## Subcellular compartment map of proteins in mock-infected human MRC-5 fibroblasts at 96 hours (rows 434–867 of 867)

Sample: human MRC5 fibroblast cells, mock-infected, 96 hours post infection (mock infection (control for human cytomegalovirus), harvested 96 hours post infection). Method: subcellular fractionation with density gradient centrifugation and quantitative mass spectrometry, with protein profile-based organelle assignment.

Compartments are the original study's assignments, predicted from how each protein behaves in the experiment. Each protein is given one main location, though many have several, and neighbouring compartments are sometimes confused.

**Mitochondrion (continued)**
gene name	accession	note
BPHL	Q86WA6	
BRWD1	Q9NSI6	UniProt gives cytoplasm and nucleus
C8orf82	Q6P1X6	
CARD19	Q96LW7	
CARS2	Q9HA77	
CCDC51	Q96ER9	
CCDC90B	Q9GZT6	
CHCHD2	Q9Y6H1	
CHCHD3	Q9NX63	
CHCHD4	Q8N4Q1	
CHCHD6	Q9BRQ6	
CISD1	Q9NZ45	
CKAP5	Q14008	UniProt gives cytoplasm and cytoskeleton
CLPP	Q16740	
COA6	Q5JTJ3	
COQ8B	Q96D53	
CORO7	P57737	UniProt gives Golgi and cytoplasmic vesicle
COX20	Q5RI15	
COX4I1	P13073	
COX5A	P20674	
COX5B	P10606	
COX6B1	P14854	
COX6C	P09669	
COX7A1	P24310	
COX7A2	P14406	
COX7B	P24311	
COX7C	P15954	
COX8A	P10176	
CPOX	P36551	
CPT1A	P50416	
CPT2	P23786	
CRAT	P43155	
CRYZ	Q08257	UniProt gives cytoplasm
CS	O75390	
CYB5B	O43169	
CYB5R1	Q9UHQ9	UniProt gives membrane
CYB5R3	P00387	
CYC1	P08574	
CYCS	P99999	
CYP27A1	Q02318	
D2HGDH	Q8N465	
DAP3	P51398	
DARS2	Q6PI48	
DBT	P11182	
DECR1	Q16698	
DHRS1	Q96LJ7	UniProt gives endoplasmic reticulum
DIABLO	Q9NR28	
DLAT	P10515	
DLD	P09622	
DLST	P36957	
DNAJA3	Q96EY1	
DNAJC11	Q9NVH1	
DNAJC19	Q96DA6	
DTYMK	P23919	
EARS2	Q5JPH6	
ECH1	Q13011	
ECHS1	P30084	
ECI1	P42126	
ECI2	O75521	
ECSIT	Q9BQ95	
ENDOG	Q14249	
ETFB	P38117	
ETFDH	Q16134	
ETHE1	O95571	
EXOG	Q9Y2C4	
FAF2	Q96CS3	UniProt gives cytoplasm and lipid droplet
FAHD2B	Q6P2I3	
FAM136A	Q96C01	
FAM162A	Q96A26	
FDX1	P10109	
FECH	P22830	
FH	P07954	
FLAD1	Q8NFF5	
FUNDC2	Q9BWH2	
FXN	Q16595	
GADD45GIP1	Q8TAE8	
GATC	O43716	
GATD3	P0DPI2	
GCSH	P23434	
GDAP1	Q8TB36	
GFER	P55789	
GHITM	Q9H3K2	
GK	P32189	
GLRX5	Q86SX6	
GLS	O94925	
GOT2	P00505	
GPD2	P43304	
GPT2	Q8TD30	
GPX1	P07203	
GRHPR	Q9UBQ7	
GRPEL1	Q9HAV7	
GRSF1	Q12849	
GSR	P00390	
GUK1	Q16774	
HADH	Q16836	
HADHA	P40939	
HADHB	P55084	
HARS2	P49590	
HCCS	P53701	
HEBP1	Q9NRV9	UniProt gives cytoplasm
HIBCH	Q6NVY1	
HMGCL	P35914	
HSCB	Q8IWL3	
HSD17B8	Q92506	
HSDL1	Q3SXM5	
HSPA9	P38646	
HSPD1	P10809	
HSPE1	P61604	
HTRA2	O43464	
IARS2	Q9NSE4	
IBA57	Q5T440	
IDH2	P48735	
IDH3A	P50213	
IDH3B	O43837	
IDH3G	P51553	
IDI1	Q13907	UniProt gives peroxisome
IMMT	Q16891	
IPO5	O00410	UniProt gives cytoplasm and nucleus
ISCA2	Q86U28	
ISCU	Q9H1K1	
ISOC2	Q96AB3	UniProt gives cytoplasm and nucleus
ITSN2	Q9NZM3	UniProt gives cytoplasm
IVD	P26440	
KARS1	Q15046	
KGD4	P82909	
KYAT3	Q6YP21	
LACTB	P83111	
LACTB2	Q53H82	
LAP3	P28838	UniProt gives cytoplasm
LARS2	Q15031	
LETM1	O95202	
LONP1	P36776	
LRPPRC	P42704	
LYRM9	A8MSI8	
MACROD1	Q9BQ69	UniProt gives nucleus
MAIP1	Q8WWC4	
MARCHF5	Q9NX47	
MCCC2	Q9HCC0	
MCU	Q8NE86	
MDH2	P40926	
ME2	P23368	
ME3	Q16798	
MECR	Q9BV79	
MFF	Q9GZY8	
MGARP	Q8TDB4	
MGST3	O14880	
MICOS13	Q5XKP0	
MICU1	Q9BPX6	
MIPEP	Q99797	
MIX23	Q4VC31	
MLYCD	O95822	
MMAA	Q8IVH4	
MMUT	P22033	
MPST	P25325	
MRPL1	Q9BYD6	
MRPL10	Q7Z7H8	
MRPL12	P52815	
MRPL13	Q9BYD1	
MRPL15	Q9P015	
MRPL17	Q9NRX2	
MRPL2	Q5T653	
MRPL22	Q9NWU5	
MRPL24	Q96A35	
MRPL28	Q13084	
MRPL3	P09001	
MRPL30	Q8TCC3	
MRPL32	Q9BYC8	
MRPL33	O75394	
MRPL37	Q9BZE1	
MRPL38	Q96DV4	
MRPL39	Q9NYK5	
MRPL4	Q9BYD3	
MRPL40	Q9NQ50	
MRPL41	Q8IXM3	
MRPL43	Q8N983	
MRPL46	Q9H2W6	
MRPL47	Q9HD33	
MRPL48	Q96GC5	
MRPL49	Q13405	
MRPL50	Q8N5N7	
MRPL51	Q4U2R6	
MRPL53	Q96EL3	
MRPL55	Q7Z7F7	
MRPL58	Q14197	
MRPL9	Q9BYD2	
MRPS10	P82664	
MRPS11	P82912	
MRPS14	O60783	
MRPS15	P82914	
MRPS16	Q9Y3D3	
MRPS17	Q9Y2R5	
MRPS18A	Q9NVS2	
MRPS18B	Q9Y676	
MRPS2	Q9Y399	
MRPS21	P82921	
MRPS22	P82650	
MRPS23	Q9Y3D9	
MRPS25	P82663	
MRPS26	Q9BYN8	
MRPS27	Q92552	
MRPS28	Q9Y2Q9	
MRPS30	Q9NP92	
MRPS31	Q92665	
MRPS33	Q9Y291	
MRPS34	P82930	
MRPS35	P82673	
MRPS5	P82675	
MRPS6	P82932	
MRPS7	Q9Y2R9	
MRPS9	P82933	
MRRF	Q96E11	
MSRA	Q9UJ68	
MSRB2	Q9Y3D2	
MT-CO2	P00403	
MT-ND3	P03897	
MTCH1	Q9NZJ7	
MTCH2	Q9Y6C9	
MTHFD1L	Q6UB35	
MTHFD2	P13995	
MTIF2	P46199	
MTIF3	Q9H2K0	
MTNAP1	Q9BSJ5	
MTPAP	Q9NVV4	
MTRES1	Q9P0P8	
MTX1	Q13505	
MTX2	O75431	
MTX3	Q5HYI7	
NADK2	Q4G0N4	
NAXD	Q8IW45	
NDUFA10	O95299	
NDUFA11	Q86Y39	
NDUFA12	Q9UI09	
NDUFA13	Q9P0J0	
NDUFA2	O43678	
NDUFA3	O95167	
NDUFA4	O00483	
NDUFA5	Q16718	
NDUFA6	P56556	
NDUFA7	O95182	
NDUFA8	P51970	
NDUFA9	Q16795	
NDUFAF1	Q9Y375	
NDUFAF2	Q8N183	
NDUFAF4	Q9P032	
NDUFAF7	Q7L592	
NDUFB1	O75438	
NDUFB10	O96000	
NDUFB11	Q9NX14	
NDUFB3	O43676	
NDUFB4	O95168	
NDUFB5	O43674	
NDUFB6	O95139	
NDUFB7	P17568	
NDUFB8	O95169	
NDUFB9	Q9Y6M9	
NDUFC1	O43677	
NDUFC2-KCTD14	E9PQ53	
NDUFS1	P28331	
NDUFS2	O75306	
NDUFS3	O75489	
NDUFS4	O43181	
NDUFS6	O75380	
NDUFV1	P49821	
NDUFV2	P19404	
NDUFV3	P56181	
NFS1	Q9Y697	
NFU1	Q9UMS0	
NIPSNAP1	Q9BPW8	
NIPSNAP2	O75323	
NIPSNAP3A	Q9UFN0	UniProt gives cytoplasm and cytosol
NIT2	Q9NQR4	UniProt gives cytoplasm
NLN	Q9BYT8	
NLRX1	Q86UT6	
NME3	Q13232	
NME4	O00746	
NNT	Q13423	
NT5C3A	Q9H0P0	UniProt gives cytoplasm and endoplasmic reticulum
NT5DC2	Q9H857	UniProt gives cytoplasm
NUDT19	A8MXV4	UniProt gives peroxisome
OCIAD1	Q9NX40	UniProt gives endosome
OGDH	Q02218	
OPA1	O60313	
OXA1L	Q15070	
OXCT1	P55809	
PARK7	Q99497	
PC	P11498	
PCCA	P05165	
PCCB	P05166	
PCK2	Q16822	
PDHA1	P08559	
PDHB	P11177	
PDHX	O00330	
PDP1	Q9P0J1	
PDPR	Q8NCN5	
PGAM5	Q96HS1	
PHB1	P35232	
PHB2	Q99623	
PISD	Q9UG56	
PITRM1	Q5JRX3	
PLGRKT	Q9HBL7	UniProt gives cell membrane
PMPCA	Q10713	
PNPT1	Q8TCS8	
POLDIP2	Q9Y2S7	
PPA2	Q9H2U2	
PPIF	P30405	
PPOX	P50336	
PRDX3	P30048	
PRDX5	P30044	
PRORP	O15091	
PTCD3	Q96EY7	
PTGES2	Q9H7Z7	UniProt gives Golgi and cytoplasm
PTRH1	Q86Y79	
PYCR1	P32322	
PYURF	Q96I23	
RAB24	Q969Q5	UniProt gives cytoplasm and cytosol
RARS2	Q5T160	
RDH14	Q9HBH5	
RHOT2	Q8IXI1	
RIDA	P52758	
RMDN1	Q96DB5	UniProt gives cytoplasm and cytoskeleton
RMDN3	Q96TC7	
ROMO1	P60602	
SAMM50	Q9Y512	
SARS2	Q9NP81	
SCCPDH	Q8NBX0	
SCO1	O75880	
SCO2	O43819	
SDHB	P21912	
SFXN1	Q9H9B4	
SFXN3	Q9BWM7	
SHMT2	P34897	
SHROOM3	Q8TF72	UniProt gives cell junction and adherens junction
SIRT3	Q9NTG7	
SLC25A1	P53007	
SLC25A10	Q9UBX3	
SLC25A11	Q02978	
SLC25A12	O75746	
SLC25A13	Q9UJS0	
SLC25A20	O43772	
SLC25A22	Q9H936	
SLC25A24	Q6NUK1	
SLC25A29	Q8N8R3	
SLC25A3	Q00325	
SLC25A46	Q96AG3	
SLC25A5	P05141	
SLC30A9	Q6PML9	
SLIRP	Q9GZT3	
SOD2	P04179	
SPATA20	Q8TB22	UniProt gives secreted
SPG7	Q9UQ90	
SPRYD4	Q8WW59	
SQOR	Q9Y6N5	
SSBP1	Q04837	
SUCLA2	Q9P2R7	
SUCLG2	Q96I99	
SUGCT	Q9HAC7	
SUOX	P51687	
SUPV3L1	Q8IYB8	
SURF1	Q15526	
SYNJ2BP	P57105	
TACO1	Q9BSH4	
TAMM41	Q96BW9	
TARS2	Q9BW92	
TBRG4	Q969Z0	
TFAM	Q00059	
TFB1M	Q8WVM0	
TIMM10	P62072	
TIMM13	Q9Y5L4	
TIMM21	Q9BVV7	
TIMM44	O43615	
TIMM50	Q3ZCQ8	
TIMM8A	O60220	
TIMM9	Q9Y5J7	
TIMMDC1	Q9NPL8	
TK2	O00142	
TMEM11	P17152	
TMEM65	Q6PI78	
TMEM70	Q9BUB7	
TMLHE	Q9NVH6	
TOMM22	Q9NS69	
TOMM40	O96008	
TOMM5	Q8N4H5	
TOMM70	O94826	
TRAP1	Q12931	
TRIAP1	O43715	
TRIM4	Q9C037	UniProt gives cytoplasm
TRMT10C	Q7L0Y3	
TRNT1	Q96Q11	
TSFM	P43897	
TSPO	P30536	
TST	Q16762	
TUFM	P49411	
TXN2	Q99757	
TXNRD2	Q9NNW7	
UQCC2	Q9BRT2	
UQCR10	Q9UDW1	
UQCRB	P14927	
UQCRC1	P31930	
UQCRC2	P22695	
UQCRFS1	P47985	
UQCRH	P07919	
UQCRQ	O14949	
VDAC1	P21796	
VDAC2	P45880	
VDAC3	Q9Y277	
VWA8	A3KMH1	
XPNPEP3	Q9NQH7	
YARS2	Q9Y2Z4	
YME1L1	Q96TA2	

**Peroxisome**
gene name	protein id	note
ABCD1	P33897	
ABCD3	P28288	
ACAA1	P09110	
ACAD11	Q709F0	
ACBD5	Q5T8D3	
ACOX1	Q15067	
ACOX3	O15254	
AGPS	O00116	
CAT	P04040	
CROT	Q9UKG9	
DHRS4	Q9BTZ2	
EHHADH	Q08426	
FAR1	Q8WVX9	
GNPAT	O15228	
GSTK1	Q9Y2Q3	
HK1	P19367	UniProt gives mitochondrion and cytoplasm
HNRNPA1	P09651	UniProt gives nucleus and cytoplasm
HSD17B4	P51659	
LMNA	P02545	UniProt gives nucleus and nucleoplasm
LONP2	Q86WA8	
PEX11B	O96011	
PEX14	O75381	
PEX16	Q9Y5Y5	
PEX3	P56589	
SCP2	P22307	